# Protein abundance in human A375 melanoma cells carrying a dox-inducible PTPN23 or control shRNA (1 to 337 of 6077)

A375 is a human amelanotic melanoma cell line widely used as a BRAF-mutant melanoma model. These cells carried a doxycycline-inducible shRNA, either a non-targeting control or one against PTPN23, and were given doxycycline for three days before whole-cell lysis. PTPN23 (HD-PTP) is a non-receptor protein tyrosine phosphatase family member that works with the ESCRT machinery in endosomal sorting of membrane receptors. This ranking pools both shRNA conditions to describe what the cells contain overall.

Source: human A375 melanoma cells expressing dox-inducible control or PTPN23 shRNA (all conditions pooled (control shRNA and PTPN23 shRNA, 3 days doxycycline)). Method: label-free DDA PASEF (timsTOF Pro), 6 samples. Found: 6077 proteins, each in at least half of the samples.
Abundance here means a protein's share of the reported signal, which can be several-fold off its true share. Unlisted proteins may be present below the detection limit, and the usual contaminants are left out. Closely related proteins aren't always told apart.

| rank | symbol | amount (%) |
| --- | --- | --- |
| 1 | VIM | 2.4 |
| 2 | HSP90AB1 | 1.4 |
| 3 | ACTB | 1.4 |
| 4 | H4C1 | 1.2 |
| 5 | PKM | 1.2 |
| 6 | TUBB4B | 1.1 |
| 7 | LMNA | 1.1 |
| 8 | GAPDH | 1.1 |
| 9 | HSPA8 | 1 |
| 10 | EEF1A1 | 0.96 |
| 11 | PLEC | 0.84 |
| 12 | TUBA1C | 0.75 |
| 13 | AHNAK | 0.67 |
| 14 | ENO1 | 0.63 |
| 15 | HNRNPA2B1 | 0.61 |
| 16 | H2AC25 | 0.61 |
| 17 | ALDOA | 0.6 |
| 18 | H2BC18 | 0.57 |
| 19 | LDHA | 0.56 |
| 20 | YWHAE | 0.55 |
| 21 | EEF2 | 0.52 |
| 22 | NCL | 0.5 |
| 23 | NPM1 | 0.5 |
| 24 | TPI1 | 0.49 |
| 25 | ANXA2 | 0.47 |
| 26 | HSP90AA1 | 0.45 |
| 27 | EIF4A1 | 0.43 |
| 28 | ANXA1 | 0.43 |
| 29 | ACTN4 | 0.42 |
| 30 | PPIA | 0.38 |
| 31 | CFL1 | 0.38 |
| 32 | CSE1L | 0.38 |
| 33 | PGK1 | 0.37 |
| 34 | PRDX1 | 0.36 |
| 35 | HNRNPA1 | 0.36 |
| 36 | HSPD1 | 0.33 |
| 37 | CLTC | 0.33 |
| 38 | EEF1G | 0.33 |
| 39 | FASN | 0.32 |
| 40 | SLC25A6 | 0.32 |
| 41 | LDHB | 0.31 |
| 42 | PRKDC | 0.3 |
| 43 | PFN1 | 0.29 |
| 44 | MYH9 | 0.26 |
| 45 | FLNB | 0.26 |
| 46 | HNRNPK | 0.26 |
| 47 | RPS3A | 0.25 |
| 48 | RPS3 | 0.25 |
| 49 | RPL6 | 0.25 |
| 50 | TKT | 0.25 |
| 51 | HNRNPU | 0.24 |
| 52 | YWHAZ | 0.24 |
| 53 | FLNA | 0.23 |
| 54 | HSP90B1 | 0.23 |
| 55 | S100A6 | 0.23 |
| 56 | RACK1 | 0.22 |
| 57 | DHX9 | 0.22 |
| 58 | NME2 | 0.22 |
| 59 | CCT5 | 0.22 |
| 60 | RPS9 | 0.21 |
| 61 | RPS4X | 0.21 |
| 62 | PRDX6 | 0.21 |
| 63 | RPL4 | 0.21 |
| 64 | H1-4 | 0.21 |
| 65 | RPL3 | 0.21 |
| 66 | ATP5F1A | 0.21 |
| 67 | H3C1 | 0.2 |
| 68 | VCP | 0.2 |
| 69 | PYGB | 0.2 |
| 70 | CCT3 | 0.2 |
| 71 | RPS27A | 0.19 |
| 72 | HSPA5 | 0.19 |
| 73 | ANXA5 | 0.19 |
| 74 | PPIB | 0.19 |
| 75 | HNRNPH1 | 0.18 |
| 76 | ILF3 | 0.18 |
| 77 | KPNB1 | 0.18 |
| 78 | TAGLN2 | 0.18 |
| 79 | MDH2 | 0.18 |
| 80 | CCT8 | 0.18 |
| 81 | SF3B1 | 0.18 |
| 82 | CCT4 | 0.18 |
| 83 | CCT2 | 0.18 |
| 84 | MSN | 0.18 |
| 85 | PABPC1 | 0.17 |
| 86 | CALR | 0.17 |
| 87 | DDX5 | 0.17 |
| 88 | PRKCSH | 0.17 |
| 89 | ATP5F1B | 0.17 |
| 90 | DDX17 | 0.17 |
| 91 | RPSA | 0.16 |
| 92 | TUBB | 0.16 |
| 93 | RPS16 | 0.16 |
| 94 | P4HB | 0.16 |
| 95 | SFPQ | 0.16 |
| 96 | SPTAN1 | 0.16 |
| 97 | RAN | 0.16 |
| 98 | RPS2 | 0.16 |
| 99 | URB1 | 0.16 |
| 100 | GPI | 0.16 |
| 101 | TSNAX | 0.16 |
| 102 | SLC3A2 | 0.15 |
| 103 | CTNNAL1 | 0.15 |
| 104 | MAGEA4 | 0.15 |
| 105 | HNRNPM | 0.15 |
| 106 | HNRNPC | 0.15 |
| 107 | PA2G4 | 0.15 |
| 108 | RPL23A | 0.15 |
| 109 | RPS18 | 0.14 |
| 110 | EIF5A | 0.14 |
| 111 | DDX3X | 0.14 |
| 112 | STIP1 | 0.14 |
| 113 | YWHAQ | 0.14 |
| 114 | RPL13 | 0.14 |
| 115 | HSPE1 | 0.14 |
| 116 | HSPA4 | 0.14 |
| 117 | HSPH1 | 0.14 |
| 118 | RPL5 | 0.14 |
| 119 | RPS19 | 0.14 |
| 120 | RPS25 | 0.14 |
| 121 | DDX39A | 0.14 |
| 122 | TCP1 | 0.13 |
| 123 | DYNC1H1 | 0.13 |
| 124 | MYOF | 0.13 |
| 125 | LMNB1 | 0.13 |
| 126 | DDX21 | 0.13 |
| 127 | CCT7 | 0.13 |
| 128 | RPL7 | 0.13 |
| 129 | RPS13 | 0.13 |
| 130 | ACTC1 | 0.13 |
| 131 | CCT6A | 0.13 |
| 132 | RARS1 | 0.13 |
| 133 | GANAB | 0.12 |
| 134 | PRPF8 | 0.12 |
| 135 | ATP1A1 | 0.12 |
| 136 | IMPDH2 | 0.12 |
| 137 | SPTBN1 | 0.12 |
| 138 | TLN1 | 0.12 |
| 139 | HSPA9 | 0.12 |
| 140 | LGALS1 | 0.12 |
| 141 | PCBP1 | 0.12 |
| 142 | RPS6 | 0.12 |
| 143 | HNRNPD | 0.12 |
| 144 | XRCC5 | 0.12 |
| 145 | EPRS1 | 0.12 |
| 146 | XRCC6 | 0.12 |
| 147 | PDIA3 | 0.11 |
| 148 | GDI2 | 0.11 |
| 149 | ACTN1 | 0.11 |
| 150 | RPL8 | 0.11 |
| 151 | SNRNP200 | 0.11 |
| 152 | HNRNPR | 0.11 |
| 153 | VDAC1 | 0.11 |
| 154 | EIF3A | 0.11 |
| 155 | PARP1 | 0.11 |
| 156 | UBA1 | 0.11 |
| 157 | MATR3 | 0.11 |
| 158 | RPL23 | 0.11 |
| 159 | IQGAP1 | 0.11 |
| 160 | RPS15A | 0.11 |
| 161 | EIF2S2 | 0.11 |
| 162 | RPS12 | 0.11 |
| 163 | LRPPRC | 0.11 |
| 164 | RPS8 | 0.11 |
| 165 | RPL7A | 0.1 |
| 166 | C1QBP | 0.1 |
| 167 | RPLP0 | 0.1 |
| 168 | RPS7 | 0.1 |
| 169 | TRIM28 | 0.1 |
| 170 | TUBB3 | 0.1 |
| 171 | SND1 | 0.1 |
| 172 | SF3B3 | 0.1 |
| 173 | RPL10A | 0.1 |
| 174 | RPL18 | 0.1 |
| 175 | XPO1 | 0.1 |
| 176 | SHMT2 | 0.099 |
| 177 | RPL12 | 0.098 |
| 178 | FBL | 0.098 |
| 179 | IPO5 | 0.098 |
| 180 | RPLP2 | 0.098 |
| 181 | PAICS | 0.098 |
| 182 | KHSRP | 0.097 |
| 183 | S100A4 | 0.097 |
| 184 | NONO | 0.096 |
| 185 | DHX15 | 0.096 |
| 186 | TARS1 | 0.096 |
| 187 | AHCY | 0.096 |
| 188 | PTBP1 | 0.096 |
| 189 | TUFM | 0.095 |
| 190 | YBX1 | 0.094 |
| 191 | HSPA1A | 0.094 |
| 192 | RPL17 | 0.094 |
| 193 | RPL34 | 0.094 |
| 194 | CAD | 0.092 |
| 195 | PGAM1 | 0.091 |
| 196 | RPS14 | 0.091 |
| 197 | EEF1D | 0.09 |
| 198 | RPL27 | 0.09 |
| 199 | EGFR | 0.09 |
| 200 | FXR2 | 0.089 |
| 201 | RPS10 | 0.089 |
| 202 | COPA | 0.088 |
| 203 | RPS11 | 0.088 |
| 204 | FSCN1 | 0.088 |
| 205 | ROCK2 | 0.088 |
| 206 | RPL10 | 0.088 |
| 207 | PCNA | 0.088 |
| 208 | RPL18A | 0.087 |
| 209 | ALDH1A3 | 0.086 |
| 210 | ANPEP | 0.086 |
| 211 | RPL24 | 0.085 |
| 212 | PHB1 | 0.085 |
| 213 | SLC25A3 | 0.084 |
| 214 | TPM3 | 0.084 |
| 215 | MYBBP1A | 0.084 |
| 216 | CAND1 | 0.084 |
| 217 | EEF1B2 | 0.083 |
| 218 | CANX | 0.083 |
| 219 | TPM4 | 0.083 |
| 220 | ACLY | 0.083 |
| 221 | PRKCD | 0.083 |
| 222 | CAP1 | 0.082 |
| 223 | CACYBP | 0.082 |
| 224 | NAP1L1 | 0.082 |
| 225 | FUS | 0.081 |
| 226 | GSTP1 | 0.081 |
| 227 | PCBP2 | 0.081 |
| 228 | RPL14 | 0.081 |
| 229 | RBMX | 0.081 |
| 230 | NUDC | 0.08 |
| 231 | FH | 0.08 |
| 232 | RPL35A | 0.08 |
| 233 | MRPL13 | 0.08 |
| 234 | PDIA6 | 0.08 |
| 235 | GART | 0.08 |
| 236 | KIFC1 | 0.079 |
| 237 | PTGES3 | 0.079 |
| 238 | RPL26 | 0.078 |
| 239 | PPP2R1A | 0.078 |
| 240 | GARS1 | 0.077 |
| 241 | EIF3C | 0.077 |
| 242 | RBBP7 | 0.077 |
| 243 | RUVBL1 | 0.077 |
| 244 | TUBA1B | 0.076 |
| 245 | EIF3B | 0.076 |
| 246 | SUPT16H | 0.076 |
| 247 | TPT1 | 0.076 |
| 248 | WDR1 | 0.074 |
| 249 | SOD1 | 0.073 |
| 250 | PHB2 | 0.073 |
| 251 | RUVBL2 | 0.072 |
| 252 | PSMD11 | 0.072 |
| 253 | CALU | 0.072 |
| 254 | SGTA | 0.072 |
| 255 | RPL27A | 0.072 |
| 256 | RPS20 | 0.072 |
| 257 | NME1 | 0.071 |
| 258 | AARS1 | 0.071 |
| 259 | CLIC1 | 0.071 |
| 260 | TPX2 | 0.071 |
| 261 | COTL1 | 0.071 |
| 262 | RPL22 | 0.07 |
| 263 | YWHAB | 0.07 |
| 264 | MYL6 | 0.069 |
| 265 | IMMT | 0.069 |
| 266 | ILF2 | 0.069 |
| 267 | DDB1 | 0.069 |
| 268 | PES1 | 0.068 |
| 269 | EIF3L | 0.068 |
| 270 | DARS1 | 0.068 |
| 271 | RAB7A | 0.068 |
| 272 | RPL35 | 0.068 |
| 273 | HNRNPL | 0.068 |
| 274 | TPR | 0.068 |
| 275 | TXN | 0.068 |
| 276 | IARS1 | 0.067 |
| 277 | NUDCD1 | 0.067 |
| 278 | NARS1 | 0.067 |
| 279 | RPN1 | 0.067 |
| 280 | SYNCRIP | 0.067 |
| 281 | G3BP1 | 0.067 |
| 282 | RPL15 | 0.067 |
| 283 | RPL36 | 0.067 |
| 284 | DDX46 | 0.066 |
| 285 | EIF4G1 | 0.066 |
| 286 | SERBP1 | 0.065 |
| 287 | PABPC4 | 0.065 |
| 288 | GOT2 | 0.065 |
| 289 | PSMD2 | 0.065 |
| 290 | KRT18 | 0.065 |
| 291 | NACA | 0.064 |
| 292 | PDCD6IP | 0.064 |
| 293 | LRRC59 | 0.064 |
| 294 | AP1B1 | 0.064 |
| 295 | HARS1 | 0.064 |
| 296 | SNRPD2 | 0.064 |
| 297 | TJP1 | 0.064 |
| 298 | HLA-DRA | 0.063 |
| 299 | DIAPH1 | 0.063 |
| 300 | EIF3I | 0.063 |
| 301 | INTS3 | 0.063 |
| 302 | HUWE1 | 0.063 |
| 303 | CTNNA1 | 0.062 |
| 304 | SNRPB | 0.062 |
| 305 | STMN1 | 0.062 |
| 306 | ETF1 | 0.062 |
| 307 | PSAT1 | 0.062 |
| 308 | RPL30 | 0.062 |
| 309 | HNRNPUL1 | 0.062 |
| 310 | MIF | 0.062 |
| 311 | FKBP4 | 0.061 |
| 312 | EFTUD2 | 0.061 |
| 313 | QARS1 | 0.061 |
| 314 | ANXA6 | 0.061 |
| 315 | HMGB1 | 0.061 |
| 316 | FABP5 | 0.061 |
| 317 | SET | 0.06 |
| 318 | RPL9 | 0.06 |
| 319 | RPL19 | 0.06 |
| 320 | CDC37 | 0.06 |
| 321 | GMPS | 0.06 |
| 322 | RAB10 | 0.059 |
| 323 | GSPT1 | 0.059 |
| 324 | RPA1 | 0.059 |
| 325 | CS | 0.059 |
| 326 | EIF3E | 0.059 |
| 327 | ATP2A2 | 0.059 |
| 328 | PRDX2 | 0.059 |
| 329 | PRPF19 | 0.059 |
| 330 | UBR4 | 0.058 |
| 331 | MYH10 | 0.058 |
| 332 | EIF2S1 | 0.058 |
| 333 | NUMA1 | 0.058 |
| 334 | DCP1B | 0.058 |
| 335 | CTPS1 | 0.058 |
| 336 | EHD1 | 0.058 |
| 337 | CAV1 | 0.058 |

Vimentin ranks first, as expected for a melanoma line with mesenchymal character, followed by chaperones (HSP90AB1, HSPA8), cytoskeletal proteins and histones. Glycolytic enzymes are prominent, including PKM, GAPDH, ENO1, ALDOA, LDHA, TPI1 and PGK1, consistent with the glycolytic metabolism of cultured cancer cells.